**Os06g0639500 protein (Os06g0639500) in Oryza sativa**

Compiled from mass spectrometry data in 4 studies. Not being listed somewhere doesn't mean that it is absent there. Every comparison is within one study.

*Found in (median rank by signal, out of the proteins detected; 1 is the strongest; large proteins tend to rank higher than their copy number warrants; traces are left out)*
seed: rank 2600 of 6000 (1 study)
leaf: rank 4600 of 7800 (3 studies, 2800 to 6900)

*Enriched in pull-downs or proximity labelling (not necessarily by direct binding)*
pull-down from GPX1-overexpressing line vs wild type, in pull-downs from native extracts of 2-week-old rice seedlings: 3.2× (n=3)

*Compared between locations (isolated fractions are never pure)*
seed vs leaf, in Oryza sativa: 2.1× higher (n=3)